== Proto-oncogene tyrosine-protein kinase Src (SRC), Homo sapiens [P12931] (entries 1 to 243 of 730) ==

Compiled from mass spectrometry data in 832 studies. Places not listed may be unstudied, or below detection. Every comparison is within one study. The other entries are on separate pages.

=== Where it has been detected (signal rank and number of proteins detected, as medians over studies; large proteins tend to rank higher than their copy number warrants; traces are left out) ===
carotid atherosclerotic plaque  no. 71 of 4400 (1 study)
NCI-H292 cells  no. 120 of 6000 (1 study)
blood platelets  no. 130 of 2600 (4 studies, 99 to 400)
platelets  no. 160 of 3100 (7 studies, 93 to 870)
iPSC-derived midbrain progenitor cells  no. 460 of 6700 (1 study)
A549-hACE2 cells  no. 540 of 6700 (1 study)
iPSC-derived dopaminergic neurons  no. 670 of 8800 (1 study)
A549-hACE2 cells (Homo sapiens with Severe acute respiratory syndrome coronavirus 2)  no. 590 of 6700 (1 study)
iPSC-derived microglia  no. 640 of 6500 (3 studies, 540 to 1900)
entorhinal cortex  no. 580 of 4800 (1 study)
occipital artery  no. 550 of 4200 (1 study)
patient-derived tumoroids  no. 710 of 6600 (1 study)
peripheral blood mononuclear cells  no. 700 of 6300 (3 studies, 410 to 1500)
cerebral thrombus  no. 200 of 530 (1 study)
C3A cells  no. 520 of 3400 (1 study)
A549 cells (Homo sapiens with Human adenovirus C serotype 5)  no. 670 of 5600 (1 study)
HBLAK cells  no. 440 of 2400 (1 study)
A549 cells (Homo sapiens with Influenza A virus)  no. 810 of 7100 (4 studies, 630 to 1100)
A549 cells (Homo sapiens with Simian adenovirus Y25 with Severe acute respiratory syndrome coronavirus 2)  no. 780 of 6400 (1 study)
middle temporal gyrus  no. 580 of 3200 (1 study)
lentoid bodies  no. 980 of 8700 (1 study)
pancreatic stroma  no. 480 of 2000 (1 study)
sensorimotor cortex  no. 620 of 3200 (1 study)
leukocytes  no. 340 of 880 (1 study)
macrophages  no. 700 of 3600 (2 studies, 600 to 790)
A549 cells  no. 910 of 6200 (29 studies, middle half 640 to 1100)
urothelial tumoroids  no. 720 of 3800 (1 study)
A-498 cells  no. 1000 of 7400 (1 study)
SW1463 cells  no. 1200 of 8600 (1 study)
A549 cells (Homo sapiens with Influenza B virus)  no. 910 of 5300 (1 study)
VM-Cub-1 cells  no. 630 of 2400 (1 study)
cerebral organoids  no. 1000 of 6100 (7 studies, 830 to 1900)
colon goblet cells  no. 1100 of 6800 (1 study)
temporal artery  no. 860 of 4200 (1 study)
cortical organoids  no. 940 of 4900 (4 studies, 870 to 2000)
iPSC-derived cortical neurons  no. 1000 of 5500 (2 studies, 570 to 1400)
colon organoids  no. 1200 of 7500 (1 study)
thrombus  no. 580 of 1800 (2 studies, 190 to 960)
medulloblastoma tumor  no. 1300 of 8300 (1 study)
HD-MB03 cells  no. 960 of 4300 (2 studies, 150 to 1800)
PC-3 and PC-3M cells  no. 760 of 2600 (1 study)
HFE145 cells  no. 730 of 2400 (1 study)
temporal cortex  no. 1000 of 4800 (2 studies, 680 to 1400)
Huh1 cells  no. 1100 of 5900 (2 studies, 990 to 1300)
RT-112 cells  no. 760 of 2600 (2 studies, 230 to 1300)
iPSC-derived retinal pigment epithelium  no. 1300 of 7600 (1 study)
induced neurons  no. 1200 of 6400 (5 studies, 700 to 4100)
head and neck squamous cell carcinoma tumor  no. 1500 of 9200 (1 study)
SW1710 cells  no. 780 of 2500 (1 study)
brain organoids (Homo sapiens with Oropouche virus)  no. 1100 of 5200 (1 study)
NCI-H929 cells  no. 1500 of 8500 (1 study)
A549-ACE2 cells  no. 1200 of 5700 (3 studies, 1100 to 2300)
A549-ACE2 cells (Homo sapiens with Severe acute respiratory syndrome-related coronavirus)  no. 1200 of 5700 (1 study)
urothelial tumor cells  no. 990 of 3700 (1 study)
nasal epithelium ALI culture  no. 1100 of 4300 (1 study)
breast tumor  no. 1100 of 4900 (3 studies, 1100 to 1400)
KM12SM cells  no. 1300 of 6700 (1 study)
monocytes (Homo sapiens with Zika virus)  no. 880 of 2800 (1 study)
nasal epithelium ALI culture (Homo sapiens with Severe acute respiratory syndrome coronavirus 2)  no. 1100 of 4300 (1 study)
cortical plate  no. 840 of 2600 (1 study)
MKN45 cells  no. 820 of 2400 (1 study)
NUGC-4 cells  no. 810 of 2300 (1 study)
C-28/I2 cells  no. 1000 of 3800 (1 study)
monocytes  no. 900 of 2900 (2 studies, 820 to 990)
colorectal adenoma  no. 1200 of 5200 (2 studies, 1100 to 1300)
monocyte-derived macrophages  no. 1100 of 4300 (7 studies, 770 to 1400)
iPSC-derived neural cells  no. 1500 of 8300 (1 study)
A431 cells  no. 1300 of 6200 (4 studies, 1100 to 2200)
endothelial colony forming cells  no. 1500 of 8300 (1 study)
A549-ACE2 cells (Homo sapiens with Severe acute respiratory syndrome coronavirus 2)  no. 1300 of 5700 (3 studies, 1200 to 2200)
myotubes  no. 1200 of 4800 (1 study)
CuFi-5 cells  no. 1000 of 3700 (1 study)
iPSC-derived cardiac cells  no. 1500 of 6800 (1 study)
hippocampal graft (Homo sapiens with Mus musculus)  no. 1600 of 7600 (1 study)
ARPE-19 cells  no. 1400 of 6600 (2 studies, 1400 to 1500)
valve interstitial cells  no. 1600 of 7600 (1 study)
prefrontal cortex  no. 1700 of 8500 (1 study)
KCNR cells  no. 1700 of 8700 (1 study)
white matter  no. 1500 of 6900 (1 study)
lung adenocarcinoma cells  no. 1500 of 7100 (2 studies, 1200 to 1900)
intrahepatic cholangiocarcinoma cell lines  no. 950 of 2700 (1 study)
gingival fibroblasts (Homo sapiens with Human alphaherpesvirus 1)  no. 1300 of 5200 (1 study)
Caco-2 cells  no. 1200 of 4500 (5 studies, 750 to 3000)
blood plasma  no. 590 of 1000 (3 studies, 260 to 640)
N/TERT keratinocytes  no. 1300 of 4700 (1 study)
MAST109 cells  no. 1800 of 8700 (1 study)
NCI-H660 cells  no. 1800 of 9500 (1 study)
bone marrow mesenchymal stem cells  no. 1200 of 4000 (3 studies, 550 to 4200)
bone marrow stromal stem cells  no. 1200 of 3700 (1 study)
jejunal mucosa  no. 1600 of 6400 (1 study)
intestinal epithelial cell monolayers  no. 1500 of 5500 (1 study)
PC-3 cells  no. 1600 of 6400 (7 studies, 670 to 2500)
striatum  no. 570 of 840 (1 study)
prostate cancer cells  no. 1700 of 7100 (3 studies, 390 to 3400)
pancreatic neuroendocrine neoplasm  no. 1700 of 7000 (1 study)
esophagus  no. 1500 of 5900 (2 studies, 990 to 2100)
VCaP cells  no. 1600 of 6300 (2 studies, 1000 to 2200)
transplanted colon organoids  no. 1400 of 4700 (1 study)
OE19 cells  no. 1200 of 3200 (1 study)
parietal cortex  no. 1200 of 3700 (1 study)
skin organoid epidermis  no. 1700 of 7100 (1 study)
retinal pigment epithelium  no. 1700 of 7100 (1 study)
bronchoalveolar lavage fluid  no. 870 of 1800 (1 study)
A549 cells (Homo sapiens with Severe acute respiratory syndrome coronavirus 2)  no. 1300 of 4100 (4 studies, 860 to 2000)
jejunal enterocytes  no. 1600 of 6200 (1 study)
brain  no. 1500 of 5100 (3 studies, 1000 to 2200)
adrenal gland  no. 1700 of 6300 (3 studies, 1400 to 2100)
A431/CCKBR cells  no. 1200 of 3500 (1 study)
differentiated neurons  no. 1200 of 3200 (1 study)
HT-29 cells  no. 1800 of 7100 (6 studies, 780 to 2800)
podocytes  no. 1100 of 2900 (1 study)
HBEC3-KT cells  no. 1500 of 4600 (1 study)
anterior lens capsule  no. 1600 of 5500 (1 study)
blood  no. 1300 of 3400 (1 study)
sperm  no. 1500 of 5000 (5 studies, 880 to 4400)
bronchial epithelial cells  no. 1300 of 3700 (3 studies, 960 to 2600)
placenta  no. 1100 of 2500 (1 study)
induced hepatocytes  no. 1700 of 5900 (1 study)
gastric tumor tissue  no. 830 of 1500 (1 study)
MRC-5 cells  no. 1700 of 5900 (1 study)
HCCLM3 cells  no. 1700 of 5800 (1 study)
bile duct  no. 1500 of 4600 (1 study)
hTERT RPE-1 cells  no. 1800 of 7100 (3 studies, 170 to 4000)
jejunal enteroids  no. 1800 of 6700 (1 study)
colon  no. 1400 of 4400 (7 studies, 1100 to 3100)
NCI-H2030 cells  no. 1600 of 5600 (2 studies, 1600 to 1700)
gastric tumor tissue immune cells  no. 890 of 1600 (1 study)
kidney tubulointerstitium  no. 1800 of 6800 (1 study)
cultured breast cell line  no. 1800 of 6900 (1 study)
H460 cells  no. 1200 of 3000 (1 study)
choroid plexus organoids  no. 1800 of 6300 (1 study)
midbrain organoids  no. 1500 of 4400 (2 studies, 550 to 2400)
HepG2 cells  no. 1700 of 6000 (20 studies, middle half 1300 to 2300)
microglia  no. 1900 of 7200 (1 study)
MO3.13 cells  no. 920 of 1700 (1 study)
BT-20 cells  no. 1700 of 6000 (2 studies, 1100 to 2400)
Mast97 cells  no. 2100 of 8700 (1 study)
COR-L24 cells  no. 2100 of 8500 (1 study)
pancreas  no. 1500 of 4500 (5 studies, 910 to 2200)
HEK293A cells  no. 1500 of 4400 (1 study)
SCC13 cells  no. 1500 of 4400 (1 study)
SH-SY5Y cells  no. 2000 of 7500 (12 studies, middle half 1500 to 2400)
articular chondrocytes  no. 1900 of 7200 (1 study)
SU.86.86 cells  no. 2000 of 7900 (1 study)
epithelium overlying fibroblastic foci  no. 1200 of 2500 (1 study)
frontal lobe  no. 1200 of 3000 (1 study)
kidney tubules  no. 1600 of 5000 (1 study)
pancreatic tumor  no. 2000 of 7600 (3 studies, 1700 to 2100)
MFM223 and MDA-MB-231 cells  no. 1900 of 6900 (1 study)
occipital cortex  no. 1400 of 3800 (1 study)
SD-1 cells  no. 1800 of 5700 (1 study)
MRC-5 cells (Homo sapiens with Simian adenovirus Y25 with Severe acute respiratory syndrome coronavirus 2)  no. 1800 of 5900 (1 study)
enteroids  no. 1900 of 6300 (1 study)
intestine  no. 1200 of 2600 (1 study)
SKOV3-IP1 cells  no. 1900 of 6300 (1 study)
HepAD38 cells  no. 1600 of 4400 (1 study)
LS1034 cells  no. 2100 of 7900 (1 study)
low-grade serous ovarian cancer cells  no. 1400 of 3400 (1 study)
LS180 cells  no. 2500 of 11000 (1 study)
glioblastoma stem cells  no. 1200 of 2500 (1 study)
T-ALL cells  no. 2100 of 7500 (1 study)
cholangiocytes  no. 2100 of 7500 (1 study)
H441 cells  no. 2100 of 7600 (3 studies, 1900 to 2200)
anus  no. 1200 of 2600 (1 study)
iPSC-derived neurons  no. 2000 of 6800 (4 studies, 1500 to 4100)
pancreatic β-like cell spheroids  no. 1200 of 2400 (1 study)
neural stem cells  no. 2200 of 8400 (2 studies, 1700 to 2700)
iPSC-derived midbrain dopaminergic neurons  no. 2000 of 6800 (2 studies, 1000 to 3000)
HFF-1 cells  no. 2100 of 7200 (2 studies, 1800 to 2300)
bile  no. 1100 of 2000 (2 studies, 790 to 1400)
monocyte-derived mature dendritic cells  no. 1500 of 3900 (1 study)
pluripotent stem cell-derived neurons  no. 1600 of 4100 (1 study)
neuroepithelial stem cells  no. 1400 of 3200 (1 study)
exocrine pancreas  no. 1900 of 5800 (2 studies, 1600 to 2200)
T47D cells  no. 1800 of 5600 (5 studies, 1700 to 3300)
thoracic aorta  no. 2000 of 6800 (1 study)
U-87 MG cells  no. 2200 of 7900 (2 studies, 1900 to 2500)
intermediate monocytes  no. 1600 of 4100 (1 study)
medulloblastoma  no. 2200 of 7700 (2 studies, 1200 to 3100)
rectal cancer  no. 1600 of 4000 (1 study)
organotypic epidermis  no. 2000 of 6700 (1 study)
MCF10A cells  no. 2000 of 6300 (7 studies, 220 to 2900)
heart left ventricle  no. 1800 of 5500 (1 study)
substantia nigra  no. 1700 of 4800 (3 studies, 1100 to 2100)
frontal cortex  no. 1500 of 3700 (3 studies, 1400 to 1900)
H1944 cells  no. 1300 of 2700 (1 study)
22Rv1 cells  no. 2000 of 6300 (4 studies, 920 to 3400)
alveoli  no. 950 of 1400 (1 study)
LX-2 cells  no. 2200 of 7300 (2 studies, 1800 to 2500)
pancreatic ductal adenocarcinoma cells  no. 970 of 1400 (1 study)
testis  no. 1600 of 3900 (2 studies, 550 to 2600)
temporal lobe  no. 1600 of 3800 (1 study)
terminal ileum  no. 1000 of 1500 (1 study)
iPSC-derived cardioids  no. 1800 of 4600 (1 study)
keratinocytes  no. 1600 of 3900 (4 studies, 700 to 2100)
skin  no. 1800 of 4700 (5 studies, 1300 to 2100)
D283 Med cells  no. 2500 of 9600 (1 study)
KM12C cells  no. 2100 of 6800 (1 study)
intestinal organoid monolayers (Homo sapiens with microbial community)  no. 2100 of 6300 (1 study)
Calu-3 cells  no. 2200 of 7400 (2 studies, 1700 to 2800)
iPSC-derived myoblasts  no. 2000 of 5700 (1 study)
circulating osteoprogenitor cells  no. 1400 of 2900 (1 study)
exocrine pancreas parenchyma  no. 1300 of 2500 (1 study)
neural stem cell spheroids  no. 1400 of 2600 (1 study)
Calu-3 cells (Homo sapiens with Severe acute respiratory syndrome coronavirus 2)  no. 2300 of 7400 (4 studies, 970 to 3400)
endothelial cells  no. 1700 of 4300 (1 study)
HK-2 cells  no. 1800 of 4600 (2 studies, 1700 to 1900)
primary hepatocytes  no. 1900 of 5400 (2 studies, 800 to 3100)
brainstem organoids  no. 1500 of 3000 (1 study)
skeletal muscle myotubes  no. 1600 of 3600 (1 study)
AGS cells  no. 1900 of 5300 (3 studies, 1500 to 2700)
OVCAR-8 cells  no. 2100 of 6300 (2 studies, 2000 to 2200)
gastric cancer cell lines  no. 2300 of 7500 (1 study)
telencephalic organoids  no. 2100 of 5900 (1 study)
colorectal tumor  no. 1700 of 4000 (5 studies, 1000 to 2100)
mature monocyte-derived dendritic cells (Homo sapiens with human herpesvirus 1)  no. 1700 of 3800 (1 study)
Tig120 fibroblasts  no. 1600 of 3500 (1 study)
urinary bladder  no. 1800 of 4600 (1 study)
A375R cells  no. 2000 of 5600 (1 study)
semen  no. 1200 of 1800 (1 study)
skin tumor  no. 2200 of 6500 (1 study)
iPSC-derived podocytes  no. 1600 of 3400 (1 study)
monocyte-derived mature dendritic cells (Homo sapiens with Human alphaherpesvirus 2)  no. 1700 of 3900 (1 study)
KYSE-270 cells  no. 2500 of 8300 (1 study)
ileum  no. 1600 of 3500 (1 study)
pancreatic islets  no. 2100 of 5800 (2 studies, 1600 to 2600)
breast  no. 2100 of 5900 (3 studies, 1600 to 3200)
bladder cancer cell lines  no. 1900 of 4900 (1 study)
monocyte-derived mature dendritic cells (Homo sapiens with Human alphaherpesvirus 1)  no. 1700 of 3900 (1 study)
mature monocyte-derived dendritic cells  no. 1700 of 3800 (1 study)
colon submucosa/wall  no. 1500 of 3000 (1 study)
appendix  no. 1200 of 2000 (1 study)
endometrium  no. 1700 of 4000 (1 study)
tear fluid  no. 1500 of 3000 (3 studies, 560 to 2100)
cerebral cortex  no. 2100 of 5500 (5 studies, 1300 to 2800)
tumor  no. 2200 of 6200 (1 study)
CA1 region of hippocampus  no. 2100 of 5300 (1 study)
double-positive cells  no. 2100 of 5800 (1 study)
HFF-1 cells (Homo sapiens with Human betaherpesvirus 5)  no. 2000 of 5100 (1 study)
NBL-S cells  no. 1800 of 3900 (1 study)
mammary xenograft tumor (Homo sapiens with Mus musculus)  no. 2600 of 8100 (1 study)
A375 cells  no. 2200 of 6100 (11 studies, middle half 1900 to 2500)
N/TERT-1 keratinocytes  no. 2400 of 6900 (1 study)